**House dust mite sensitization versus vehicle in airway lipids of female BALB/c mice**

Female BALB/c mice were sensitized intranasally to house dust mite allergen or to vehicle, then challenged with the same material, and breathed filtered air throughout. Their airways were microdissected and analysed by positive-mode reversed-phase lipidomics. House dust mite is a common human allergen, and this protocol produces allergic airway inflammation with eosinophil influx.

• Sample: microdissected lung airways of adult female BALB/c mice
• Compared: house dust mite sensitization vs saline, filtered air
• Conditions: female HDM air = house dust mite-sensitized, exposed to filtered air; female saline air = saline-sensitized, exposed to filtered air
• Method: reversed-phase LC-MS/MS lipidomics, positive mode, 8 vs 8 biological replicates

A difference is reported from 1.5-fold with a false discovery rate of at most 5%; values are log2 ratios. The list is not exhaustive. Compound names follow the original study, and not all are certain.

Of 383 compounds compared, 17 were higher and 3 lower in “female HDM air” than in “female saline air”.

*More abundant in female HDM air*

| molecule | log2 ratio |
| --- | --- |
| PC O-44:6 | +4.6 |
| PC O-42:6 or PC P-42:5 | +4.5 |
| Gal-Gal-Cer 18:1/16:0 | +3.5 |
| PC O-44:4 or PC P-44:5 | +3.1 |
| HexCer 18:1;O2/16:0 | +2.1 |
| HexCer 18:1;O2/24:2 | +1.5 |
| BMP 44:11 | +1.5 |
| BMP 42:10 | +1.5 |
| GlcCer 18:1;O2/24:1 | +1.5 |
| PC 44:8 | +1.3 |
| BMP 44:12 | +1.3 |
| PC O-42:4 or PC P-42:5 | +1.1 |
| GlcCer 18:1;O2/22:0 | +1.1 |
| PC 20:4_22:4 | +1.0 |
| PC 37:5 | +0.9 |
| PE 36:2 | +0.8 |
| PC 35:3 | +0.7 |

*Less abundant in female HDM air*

| metabolite | log2 ratio |
| --- | --- |
| TG 18:1_18:1_18:3;O | -2.3 |
| TG 16:0_18:1_18:3;O | -2.0 |
| DG 18:0_20:4 | -0.9 |

The largest rises are in very-long-chain ether phosphatidylcholines (PC O-44:6, PC O-42:6) and in glycosphingolipids, including a dihexosylceramide, hexosylceramides and glucosylceramides, alongside bis(monoacylglycero)phosphates. Because allergen challenge recruits eosinophils and other leukocytes, some of these changes may reflect a shift in cell composition rather than altered metabolism in resident airway cells. Two oxidized triacylglycerols fall about four- to five-fold.